Title: Triticum aestivum petA – Cytochrome f [P05151]

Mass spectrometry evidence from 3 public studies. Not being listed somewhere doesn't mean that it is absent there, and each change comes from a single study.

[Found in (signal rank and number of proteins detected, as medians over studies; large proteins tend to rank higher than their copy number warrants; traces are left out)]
  leaf  no. 55 of 2100 (2 studies, 20 to 90)

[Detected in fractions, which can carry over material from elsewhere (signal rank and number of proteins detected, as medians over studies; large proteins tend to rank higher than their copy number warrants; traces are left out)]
  leaf, chloroplasts  no. 14 of 550 (1 study)

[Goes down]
  drought (20% PEG-6000, 8 days) vs control — leaves of hydroponically grown wheat seedlings (cultivar Leningradskaya 6) — 1.5-fold (n=3)